**Ribonuclease inhibitor (I79_017958) in Cricetulus griseus**

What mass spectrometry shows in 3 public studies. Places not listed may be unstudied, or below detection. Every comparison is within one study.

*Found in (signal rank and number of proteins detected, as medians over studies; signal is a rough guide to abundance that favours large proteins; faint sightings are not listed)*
* CHO cells; rank 130 of 1100 (1 study)
* V79 cells; rank 290 of 2200 (1 study)

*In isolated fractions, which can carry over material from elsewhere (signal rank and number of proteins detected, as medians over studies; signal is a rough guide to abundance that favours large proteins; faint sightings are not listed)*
* CHO cells, subcellular fractions pooled; rank 690 of 4600 (1 study)